# GMPPA GDP-mannose pyrophosphorylase A, Chlorocebus sabaeus

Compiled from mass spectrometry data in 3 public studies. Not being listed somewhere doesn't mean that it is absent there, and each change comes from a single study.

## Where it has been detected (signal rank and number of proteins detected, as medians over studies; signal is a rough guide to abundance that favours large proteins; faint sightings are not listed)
- COS-7 cells	no. 2600 of 7900 (1 study)
- Vero E6 cells	no. 2600 of 5100 (2 studies)
- Vero E6 cells (Chlorocebus sabaeus with Severe acute respiratory syndrome coronavirus 2)	no. 2700 of 5200 (2 studies, 2500 to 2800)